Protein abundance in wild-type human HepG2 hepatoblastoma cells (1 to 476 of 4764)

HepG2 is a human hepatoblastoma-derived cell line widely used as a model of liver cells. Here whole-cell proteins from the control line, which carries an empty CRISPR vector, were digested with trypsin and measured by label-free mass spectrometry. The same cells served as the reference for a study of how the sirtuins SIRT1 and SIRT3 remove lactyl and acetyl groups from lysine residues.

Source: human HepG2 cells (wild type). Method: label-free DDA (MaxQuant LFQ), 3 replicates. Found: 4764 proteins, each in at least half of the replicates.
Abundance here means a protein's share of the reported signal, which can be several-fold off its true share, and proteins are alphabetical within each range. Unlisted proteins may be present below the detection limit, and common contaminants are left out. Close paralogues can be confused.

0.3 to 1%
ACTB (Actin, cytoplasmic 1); ACTC1/ACTG2/ACTA2/… (Actin, alpha cardiac muscle 1); ACTG1 (Actin, cytoplasmic 2); EEF1A1/EEF1A1P5 (Elongation factor 1-alpha 1); ENO1 (Alpha-enolase); GAPDH (Glyceraldehyde-3-phosphate dehydrogenase); H1-1 (Histone H1.1); H1-4 (Histone H1.4); H2AC14/H2AC12/H2AJ/… (Histone H2A type 1-J); H2BC13/H2BC14/H2BC15/… (Histone H2B type 1-L); H3-3A (Histone H3.3); H4C1 (Histone H4); HNRNPA2B1 (Heterogeneous nuclear ribonucleoproteins A2/B1); HSP90AB1 (Heat shock protein HSP 90-beta); HSPA8 (Heat shock cognate 71 kDa protein); HSPD1 (60 kDa heat shock protein, mitochondrial); HSPE1 (10 kDa heat shock protein, mitochondrial); KRT18 (Keratin, type I cytoskeletal 18); KRT8 (Keratin, type II cytoskeletal 8); LDHA (L-lactate dehydrogenase A chain); NPM1 (Nucleophosmin); PFN1 (Profilin-1); PKM (Pyruvate kinase PKM); PRDX1 (Peroxiredoxin-1); RPS27A/UBA52/UBB/… (Ubiquitin-ribosomal protein eS31 fusion protein); TUBA1B (Tubulin alpha-1B chain); TUBB (Tubulin beta chain); TUBB4B (Tubulin beta-4B chain).
TXN (Thioredoxin); VIM (Vimentin).

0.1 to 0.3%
ACSL4 (Long-chain-fatty-acid--CoA ligase 4); ACTN4 (Alpha-actinin-4); AHNAK (Neuroblast differentiation-associated protein AHNAK); ALDOA (Fructose-bisphosphate aldolase A); ANKLE2 (Ankyrin repeat and LEM domain-containing protein 2); ANP32A (Acidic leucine-rich nuclear phosphoprotein 32 family member A); ANXA1 (Annexin A1); ANXA2/ANXA2P2 (Annexin A2); ANXA5 (Annexin A5); ATP5F1A (ATP synthase F(1) complex subunit alpha, mitochondrial); ATP5F1B (ATP synthase F(1) complex subunit beta, mitochondrial); ATRIP (ATR-interacting protein); BASP1 (Brain acid soluble protein 1); C1QBP (Complement component 1 Q subcomponent-binding protein, mitochondrial); CALM3/CALM2/CALM1 (Calmodulin-3); CALR (Calreticulin); CANX (Calnexin); CCT2 (T-complex protein 1 subunit beta); CCT3 (T-complex protein 1 subunit gamma); CCT4 (T-complex protein 1 subunit delta); CCT8 (T-complex protein 1 subunit theta); CD55 (Complement decay-accelerating factor); CFL1 (Cofilin-1); CKB (Creatine kinase B-type).
CLIC1 (Chloride intracellular channel protein 1); CPS1 (Carbamoyl-phosphate synthase [ammonia], mitochondrial); CSRP1 (Cysteine and glycine-rich protein 1); DDX11L8/DDX12P (Putative ATP-dependent DNA helicase DDX11-like protein 8); DDX17 (Probable ATP-dependent RNA helicase DDX17); DHX9 (ATP-dependent RNA helicase A); EBP (3-beta-hydroxysteroid-Delta(8),Delta(7)-isomerase); EEF1B2 (Elongation factor 1-beta); EEF1D (Elongation factor 1-delta); EEF1G (Elongation factor 1-gamma); EEF2 (Elongation factor 2); EIF4A1 (Eukaryotic initiation factor 4A-I); EIF5A/EIF5AL1/EIF5A2 (Eukaryotic translation initiation factor 5A-1); ELAVL1 (ELAV-like protein 1); EML4 (Echinoderm microtubule-associated protein-like 4); ENO2 (Gamma-enolase); EPPK1 (Epiplakin); ERH (Enhancer of rudimentary homolog); FASN (Fatty acid synthase); FLNA (Filamin-A); FLNB (Filamin-B); GPI (Glucose-6-phosphate isomerase); GSTP1 (Glutathione S-transferase P); GYS1 (Glycogen [starch] synthase, muscle).
H1-5 (Histone H1.5); HMGB1/HMGB1P1 (High mobility group protein B1); HNRNPA0 (Heterogeneous nuclear ribonucleoprotein A0); HNRNPA1/HNRNPA1L2 (Heterogeneous nuclear ribonucleoprotein A1); HNRNPA3 (Heterogeneous nuclear ribonucleoprotein A3); HNRNPC (Heterogeneous nuclear ribonucleoproteins C1/C2); HNRNPD (Heterogeneous nuclear ribonucleoprotein D0); HNRNPH1 (Heterogeneous nuclear ribonucleoprotein H); HNRNPK (Heterogeneous nuclear ribonucleoprotein K); HNRNPU (Heterogeneous nuclear ribonucleoprotein U); HSP90AA1 (Heat shock protein HSP 90-alpha); HSP90B1 (Endoplasmin); HSPA1B/HSPA1A (Heat shock 70 kDa protein 1B); HSPA5 (Endoplasmic reticulum chaperone BiP); HSPA9 (Stress-70 protein, mitochondrial); HSPB1 (Heat shock protein beta-1); KPNB1 (Importin subunit beta-1); KRT7 (Keratin, type II cytoskeletal 7); LDHB (L-lactate dehydrogenase B chain); LGALS1 (Galectin-1); LMNA (Prelamin-A/C); MDH2 (Malate dehydrogenase, mitochondrial); MGST1 (Microsomal glutathione S-transferase 1); MIF (Macrophage migration inhibitory factor).
MRPL13 (Large ribosomal subunit protein uL13m); MSN (Moesin); MYL6 (Myosin light polypeptide 6); NCL (Nucleolin); NME1 (Nucleoside diphosphate kinase A); NME2 (Nucleoside diphosphate kinase B); PCBP1 (Poly(rC)-binding protein 1); PCBP2 (Poly(rC)-binding protein 2); PDIA3 (Protein disulfide-isomerase A3); PGAM1 (Phosphoglycerate mutase 1); PGK1 (Phosphoglycerate kinase 1); PHB2 (Prohibitin-2); PLEC (Plectin); PPIA (Peptidyl-prolyl cis-trans isomerase A); PPIB (Peptidyl-prolyl cis-trans isomerase B); PRDX2 (Peroxiredoxin-2); PRDX6 (Peroxiredoxin-6); PTBP1 (Polypyrimidine tract-binding protein 1); PTGES3 (Prostaglandin E synthase 3); RAB6A (Ras-related protein Rab-6A); RACK1 (Small ribosomal subunit protein RACK1); RAN (GTP-binding nuclear protein Ran); RPL10 (Large ribosomal subunit protein uL16); RPL11 (Large ribosomal subunit protein uL5).
RPL12 (Large ribosomal subunit protein uL11); RPL13 (Large ribosomal subunit protein eL13); RPL13A (Large ribosomal subunit protein uL13); RPL14 (Large ribosomal subunit protein eL14); RPL15 (Large ribosomal subunit protein eL15); RPL17 (Large ribosomal subunit protein uL22); RPL18 (Large ribosomal subunit protein eL18); RPL19 (Large ribosomal subunit protein eL19); RPL22 (Large ribosomal subunit protein eL22); RPL23 (Large ribosomal subunit protein uL14); RPL23A (Large ribosomal subunit protein uL23); RPL24 (Large ribosomal subunit protein eL24); RPL26 (Large ribosomal subunit protein uL24); RPL27A (Large ribosomal subunit protein uL15); RPL28 (Large ribosomal subunit protein eL28); RPL29 (Large ribosomal subunit protein eL29); RPL3 (Large ribosomal subunit protein uL3); RPL30 (Large ribosomal subunit protein eL30); RPL31 (Large ribosomal subunit protein eL31); RPL34 (Large ribosomal subunit protein eL34); RPL35 (Large ribosomal subunit protein uL29); RPL4 (Large ribosomal subunit protein uL4); RPL5 (Large ribosomal subunit protein uL18); RPL6 (Large ribosomal subunit protein eL6).
RPL7 (Large ribosomal subunit protein uL30); RPL7A (Large ribosomal subunit protein eL8); RPL8 (Large ribosomal subunit protein uL2); RPLP0/RPLP0P6 (Large ribosomal subunit protein uL10); RPLP1 (Large ribosomal subunit protein P1); RPLP2 (Large ribosomal subunit protein P2); RPS10 (Small ribosomal subunit protein eS10); RPS13 (Small ribosomal subunit protein uS15); RPS14 (Small ribosomal subunit protein uS11); RPS16 (Small ribosomal subunit protein uS9); RPS17 (Small ribosomal subunit protein eS17); RPS18 (Small ribosomal subunit protein uS13); RPS19 (Small ribosomal subunit protein eS19); RPS2 (Small ribosomal subunit protein uS5); RPS20 (Small ribosomal subunit protein uS10); RPS23 (Small ribosomal subunit protein uS12); RPS25 (Small ribosomal subunit protein eS25); RPS26/RPS26P11 (Small ribosomal subunit protein eS26); RPS27 (Small ribosomal subunit protein eS27); RPS28 (Small ribosomal subunit protein eS28); RPS3 (Small ribosomal subunit protein uS3); RPS3A (Small ribosomal subunit protein eS1); RPS4X (Small ribosomal subunit protein eS4, X isoform); RPS5 (Small ribosomal subunit protein uS7).
RPS6 (Small ribosomal subunit protein eS6); RPS7 (Small ribosomal subunit protein eS7); RPS8 (Small ribosomal subunit protein eS8); RPSA (Small ribosomal subunit protein uS2); RRM1 (Ribonucleoside-diphosphate reductase large subunit); RTN4 (Reticulon-4); S100A11 (Protein S100-A11); S100A4 (Protein S100-A4); S100A6 (Protein S100-A6); SERBP1 (SERPINE1 mRNA-binding protein 1); SET (Protein SET); SFN (14-3-3 protein sigma); SFPQ (Splicing factor, proline- and glutamine-rich); SLC25A3 (Solute carrier family 25 member 3); SLC25A5 (ADP/ATP translocase 2); SLC3A2 (Amino acid transporter heavy chain SLC3A2); SMC3 (Structural maintenance of chromosomes protein 3); SOD1 (Superoxide dismutase [Cu-Zn]); SRSF7 (Serine/arginine-rich splicing factor 7); STIP1 (Stress-induced-phosphoprotein 1); SUB1 (Activated RNA polymerase II transcriptional coactivator p15); TFRC (Transferrin receptor protein 1); TKT (Transketolase); TMSB4X (Thymosin beta-4).
TPI1 (Triosephosphate isomerase); TPM3 (Tropomyosin alpha-3 chain); TPM4 (Tropomyosin alpha-4 chain); TUFM (Elongation factor Tu, mitochondrial); UBA1 (Ubiquitin-like modifier-activating enzyme 1); VCP (Transitional endoplasmic reticulum ATPase); VDAC1 (Non-selective voltage-gated ion channel VDAC1); VDAC2 (Non-selective voltage-gated ion channel VDAC2); YBX1 (Y-box-binding protein 1); YWHAE (14-3-3 protein epsilon); YWHAQ (14-3-3 protein theta); YWHAZ (14-3-3 protein zeta/delta).

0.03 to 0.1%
ACADVL (Very long-chain specific acyl-CoA dehydrogenase, mitochondrial); ACAT1 (Acetyl-CoA acetyltransferase, mitochondrial); ACLY (ATP-citrate synthase); AFDN (Afadin); AGPS (Alkyldihydroxyacetonephosphate synthase, peroxisomal); AK2 (Adenylate kinase 2, mitochondrial); AKR1B1 (Aldo-keto reductase family 1 member B1); ANP32B (Acidic leucine-rich nuclear phosphoprotein 32 family member B); APEX1 (DNA repair nuclease/redox regulator APEX1); ARF1/ARF3 (ADP-ribosylation factor 1).
ARHGDIA (Rho GDP-dissociation inhibitor 1); ATIC (Bifunctional purine biosynthesis protein ATIC); ATP1A1 (Sodium/potassium-transporting ATPase subunit alpha-1); ATP1B3 (Sodium/potassium-transporting ATPase subunit beta-3); ATP2A2 (Sarcoplasmic/endoplasmic reticulum calcium ATPase 2); ATP5F1C (ATP synthase F(1) complex subunit gamma, mitochondrial); ATP5F1D (ATP synthase F(1) complex subunit delta, mitochondrial); ATP5MG (ATP synthase F(0) complex subunit g, mitochondrial); ATP5MK (ATP synthase F(0) complex subunit k, mitochondrial); ATP5PB (ATP synthase peripheral stalk subunit b, mitochondrial).
ATP5PD (ATP synthase peripheral stalk subunit d, mitochondrial); ATP5PF (ATP synthase peripheral stalk subunit F6, mitochondrial); ATP5PO (ATP synthase peripheral stalk subunit OSCP, mitochondrial); BRIX1 (Ribosome biogenesis protein BRX1 homolog); BSG (Basigin); BZW2 (eIF5-mimic protein 1); CACYBP (Calcyclin-binding protein); CALU (Calumenin); CAP1 (Adenylyl cyclase-associated protein 1); CCT5 (T-complex protein 1 subunit epsilon).
CCT6A (T-complex protein 1 subunit zeta); CCT7 (T-complex protein 1 subunit eta); CD44 (CD44 antigen); CDC42 (Cell division control protein 42 homolog); CDK1 (Cyclin-dependent kinase 1); CLTC (Clathrin heavy chain 1); CNBP (CCHC-type zinc finger nucleic acid binding protein); COX4I1 (Cytochrome c oxidase subunit 4 isoform 1, mitochondrial); COX5A (Cytochrome c oxidase subunit 5A, mitochondrial); COX5B (Cytochrome c oxidase subunit 5B, mitochondrial).
CS (Citrate synthase, mitochondrial); CSTB (Cystatin-B); CYB5B (Cytochrome b5 type B); CYCS (Cytochrome c); DBN1 (Drebrin); DDX21 (Nucleolar RNA helicase 2); DDX39B (Spliceosome RNA helicase DDX39B); DDX3X/DDX3Y (ATP-dependent RNA helicase DDX3X); DDX5 (Probable ATP-dependent RNA helicase DDX5); DHX15 (ATP-dependent RNA helicase DHX15).
DSTN (Destrin); EHD2 (EH domain-containing protein 2); EIF1AX/EIF1AY (Eukaryotic translation initiation factor 1A, X-chromosomal); EIF2S1 (Eukaryotic translation initiation factor 2 subunit 1); EIF2S2 (Eukaryotic translation initiation factor 2 subunit 2); EIF2S3/EIF2S3B (Eukaryotic translation initiation factor 2 subunit 3); EIF3I (Eukaryotic translation initiation factor 3 subunit I); EIF3M (Eukaryotic translation initiation factor 3 subunit M); EIF4A3 (Eukaryotic initiation factor 4A-III); EIF4B (Eukaryotic translation initiation factor 4B).
EIF4G1 (Eukaryotic translation initiation factor 4 gamma 1); EIF4H (Eukaryotic translation initiation factor 4H); ERP29 (Endoplasmic reticulum resident protein 29); ETFA (Electron transfer flavoprotein subunit alpha, mitochondrial); FDPS (Farnesyl pyrophosphate synthase); FH (Fumarate hydratase, mitochondrial); FKBP4 (Peptidyl-prolyl cis-trans isomerase FKBP4); FSCN1 (Fascin); FUBP1 (Far upstream element-binding protein 1); FUS (RNA-binding protein FUS).
G3BP1 (Ras GTPase-activating protein-binding protein 1); GANAB (Neutral alpha-glucosidase AB); GART (Trifunctional purine biosynthetic protein adenosine-3); GCN1 (Stalled ribosome sensor GCN1); GDI2 (Rab GDP dissociation inhibitor beta); GNAI2 (Guanine nucleotide-binding protein G(i) subunit alpha-2); GNB1 (Guanine nucleotide-binding protein G(I)/G(S)/G(T) subunit beta-1); GNG12 (Guanine nucleotide-binding protein G(I)/G(S)/G(O) subunit gamma-12); GOT2 (Aspartate aminotransferase, mitochondrial); GRAMD1B (Protein Aster-B).
H1-10 (Histone H1.10); H2AZ2/H2AZ1 (Histone H2A.V); H2BC21/H2BC3/H2BC17/… (Histone H2B type 2-E); HADHA (Trifunctional enzyme subunit alpha, mitochondrial); HDGF (Hepatoma-derived growth factor); HINT1 (Adenosine 5'-monophosphoramidase HINT1); HNRNPAB (Heterogeneous nuclear ribonucleoprotein A/B); HNRNPDL (Heterogeneous nuclear ribonucleoprotein D-like); HNRNPF (Heterogeneous nuclear ribonucleoprotein F); HNRNPH3 (Heterogeneous nuclear ribonucleoprotein H3).
HNRNPL (Heterogeneous nuclear ribonucleoprotein L); HNRNPM (Heterogeneous nuclear ribonucleoprotein M); HNRNPR (Heterogeneous nuclear ribonucleoprotein R); HSD17B10 (3-hydroxyacyl-CoA dehydrogenase type-2); HSF1 (Heat shock factor protein 1); HSPA4 (Heat shock 70 kDa protein 4); HSPH1 (Heat shock protein 105 kDa); IDH1 (Isocitrate dehydrogenase [NADP] cytoplasmic); IFITM3 (Interferon-induced transmembrane protein 3); ILF2 (Interleukin enhancer-binding factor 2).
ILF3 (Interleukin enhancer-binding factor 3); IMPDH2 (Inosine-5'-monophosphate dehydrogenase 2); INTS7 (Integrator complex subunit 7); IQGAP1 (Ras GTPase-activating-like protein IQGAP1); ITGB1 (Integrin beta-1); KARS1 (Lysine--tRNA ligase); KHDRBS1 (KH domain-containing, RNA-binding, signal transduction-associated protein 1); KHSRP (Far upstream element-binding protein 2); KIF21A (Kinesin-like protein KIF21A); KYNU (Kynureninase).
LASP1 (LIM and SH3 domain protein 1); LGALS3 (Galectin-3); LMNB1 (Lamin-B1); LRRC59 (Leucine-rich repeat-containing protein 59); MAGEB2 (Melanoma-associated antigen B2); MARCKS (Myristoylated alanine-rich C-kinase substrate); MAT2A (S-adenosylmethionine synthase isoform type-2); MATR3 (Matrin-3); MCM4 (DNA replication licensing factor MCM4); MDH1 (Malate dehydrogenase, cytoplasmic).
MT-CO2 (Cytochrome c oxidase subunit 2); MT-CO3 (Cytochrome c oxidase subunit 3); MT2A/MT1G/MT1M (Metallothionein-2); MTHFD1 (C-1-tetrahydrofolate synthase, cytoplasmic); NACA (Nascent polypeptide-associated complex subunit alpha, muscle-specific form); NAP1L1 (Nucleosome assembly protein 1-like 1); NAP1L4 (Nucleosome assembly protein 1-like 4); NASP (Nuclear autoantigenic sperm protein); NDUFAB1 (Acyl carrier protein, mitochondrial); NONO (Non-POU domain-containing octamer-binding protein).
NPEPPS (Puromycin-sensitive aminopeptidase); NUDC (Nuclear migration protein nudC); OLA1 (Obg-like ATPase 1); P4HB (Protein disulfide-isomerase); PA2G4 (Proliferation-associated protein 2G4); PABPC1/PABPC3 (Polyadenylate-binding protein 1); PAICS (Bifunctional phosphoribosylaminoimidazole carboxylase/phosphoribosylaminoimidazole succinocarboxamide synthetase); PARK7 (Parkinson disease protein 7); PCNA (Proliferating cell nuclear antigen); PDHA1 (Pyruvate dehydrogenase E1 component subunit alpha, somatic form, mitochondrial).
PDIA4 (Protein disulfide-isomerase A4); PDIA6 (Protein disulfide-isomerase A6); PEBP1 (Phosphatidylethanolamine-binding protein 1); PFKM (ATP-dependent 6-phosphofructokinase, muscle type); PFKP (ATP-dependent 6-phosphofructokinase, platelet type); PGRMC2 (Membrane-associated progesterone receptor component 2); PHB1 (Prohibitin 1); PLP2 (Proteolipid protein 2); PNP (Purine nucleoside phosphorylase); PON2 (Serum paraoxonase/arylesterase 2).
PPA1 (Inorganic pyrophosphatase); PPP1CB (Serine/threonine-protein phosphatase PP1-beta catalytic subunit); PPP2R1A (Serine/threonine-protein phosphatase 2A 65 kDa regulatory subunit A alpha isoform); PRDX3 (Thioredoxin-dependent peroxide reductase, mitochondrial); PRDX4 (Peroxiredoxin-4); PRDX5 (Peroxiredoxin-5, mitochondrial); PRKCSH (Glucosidase 2 subunit beta); PRKDC (DNA-dependent protein kinase catalytic subunit); PRPF19 (Pre-mRNA-processing factor 19); PSMA1 (Proteasome subunit alpha type-1).
PSMA3 (Proteasome subunit alpha type-3); PSMA5 (Proteasome subunit alpha type-5); PSMA6 (Proteasome subunit alpha type-6); PSMA7 (Proteasome subunit alpha type-7); PSMB6 (Proteasome subunit beta type-6); PSPH (Phosphoserine phosphatase); PTGES (Prostaglandin E synthase); PTMA (Prothymosin alpha); PUF60 (Poly(U)-binding-splicing factor PUF60); QARS1 (Glutamine--tRNA ligase).
RAB10 (Ras-related protein Rab-10); RAB11B (Ras-related protein Rab-11B); RAB1B (Ras-related protein Rab-1B); RAB2A (Ras-related protein Rab-2A); RAB7A (Ras-related protein Rab-7a); RAI1 (Retinoic acid-induced protein 1); RANBP1 (Ran-specific GTPase-activating protein); RBBP7 (Histone-binding protein RBBP7); RBMX (RNA-binding motif protein, X chromosome); RHOG (Rho-related GTP-binding protein RhoG).
RPL10A (Large ribosomal subunit protein uL1); RPL18A (Large ribosomal subunit protein eL20); RPL21 (Large ribosomal subunit protein eL21); RPL27 (Large ribosomal subunit protein eL27); RPL32 (Large ribosomal subunit protein eL32); RPL35A (Large ribosomal subunit protein eL33); RPL36 (Large ribosomal subunit protein eL36); RPL36A (Large ribosomal subunit protein eL42); RPL37A (Large ribosomal subunit protein eL43); RPL9 (Large ribosomal subunit protein uL6).
RPN1 (Dolichyl-diphosphooligosaccharide--protein glycosyltransferase subunit 1); RPN2 (Dolichyl-diphosphooligosaccharide--protein glycosyltransferase subunit 2); RPS11 (Small ribosomal subunit protein uS17); RPS12 (Small ribosomal subunit protein eS12); RPS15 (Small ribosomal subunit protein uS19); RPS15A (Small ribosomal subunit protein uS8); RPS21 (Small ribosomal subunit protein eS21); RPS24 (Small ribosomal subunit protein eS24); RPS29 (Small ribosomal subunit protein uS14); RPS9 (Small ribosomal subunit protein uS4).
RUVBL1 (RuvB-like 1); S100A10 (Protein S100-A10); S100P (Protein S100-P); SEC61B (Protein transport protein Sec61 subunit beta); SERPINH1 (Serpin H1); SF1 (Splicing factor 1); SF3A1 (Splicing factor 3A subunit 1); SF3B1 (Splicing factor 3B subunit 1); SF3B2 (Splicing factor 3B subunit 2); SF3B3 (Splicing factor 3B subunit 3).
SHMT2 (Serine hydroxymethyltransferase, mitochondrial); SLC16A3 (Monocarboxylate transporter 4); SLC1A5 (Neutral amino acid transporter B(0)); SLC25A6 (ADP/ATP translocase 3); SLC38A2 (Sodium-coupled neutral amino acid symporter 2); SLC7A5 (Large neutral amino acids transporter small subunit 1); SMARCA4 (SWI/SNF-related matrix-associated actin-dependent regulator of chromatin subfamily A member 4); SNRNP70 (U1 small nuclear ribonucleoprotein 70 kDa); SNRPD2 (Small nuclear ribonucleoprotein Sm D2); SNRPD3 (Small nuclear ribonucleoprotein Sm D3).
SNRPE (Small nuclear ribonucleoprotein E); SNRPG/SNRPGP15 (Small nuclear ribonucleoprotein G); SRP14 (Signal recognition particle 14 kDa protein); SRSF1 (Serine/arginine-rich splicing factor 1); SRSF2 (Serine/arginine-rich splicing factor 2); SRSF3 (Serine/arginine-rich splicing factor 3); SRSF6 (Serine/arginine-rich splicing factor 6); SSB (Lupus La protein); SSBP1 (Single-stranded DNA-binding protein, mitochondrial); SSR1 (Translocon-associated protein subunit alpha).
SSR4 (Translocon-associated protein subunit delta); ST13/ST13P5/ST13P4 (Hsc70-interacting protein); STMN1 (Stathmin); STOM (Stomatin); SUMO2/SUMO4 (Small ubiquitin-related modifier 2); SUPT16H (FACT complex subunit SPT16); SYNCRIP (Heterogeneous nuclear ribonucleoprotein Q); TAGLN2 (Transgelin-2); TALDO1 (Transaldolase); TARS1 (Threonine--tRNA ligase 1, cytoplasmic).
TCP1 (T-complex protein 1 subunit alpha); TLN1 (Talin-1); TMPO (Lamina-associated polypeptide 2, isoform alpha); TOMM22 (Mitochondrial import receptor subunit TOM22 homolog); TOMM40 (Mitochondrial import receptor subunit TOM40 homolog); TRAP1 (Heat shock protein 75 kDa, mitochondrial); TRIM26 (Tripartite motif-containing protein 26); TRIM28 (Transcription intermediary factor 1-beta); TUBA1C (Tubulin alpha-1C chain); TUBA4A (Tubulin alpha-4A chain).
TUBB6 (Tubulin beta-6 chain); TXNDC5 (Thioredoxin domain-containing protein 5); TXNRD1 (Thioredoxin reductase 1, cytoplasmic); U2AF1 (Splicing factor U2AF 35 kDa subunit); U2AF2 (Splicing factor U2AF 65 kDa subunit); UQCRC1 (Cytochrome b-c1 complex subunit 1, mitochondrial); UQCRC2 (Cytochrome b-c1 complex subunit 2, mitochondrial); UQCRH (Cytochrome b-c1 complex subunit 6, mitochondrial); VAPA (Vesicle-associated membrane protein-associated protein A); VCL (Vinculin).
XPO1 (Exportin-1); XRCC5 (X-ray repair cross-complementing protein 5); XRCC6 (X-ray repair cross-complementing protein 6); YBX3 (Y-box-binding protein 3); YWHAB (14-3-3 protein beta/alpha); YWHAG (14-3-3 protein gamma).

Cytoskeletal proteins, histones, chaperones and glycolytic enzymes lead the list, including GAPDH, LDHA, ENO1, PKM, ALDOA, TPI1 and PGK1, which fits the strongly glycolytic metabolism of this cancer line. The epithelial keratins KRT8 and KRT18 rank high, as expected for a hepatocyte-derived line. Secreted liver proteins such as albumin do not rank among the most abundant, because most of them leave the cell rather than accumulating inside.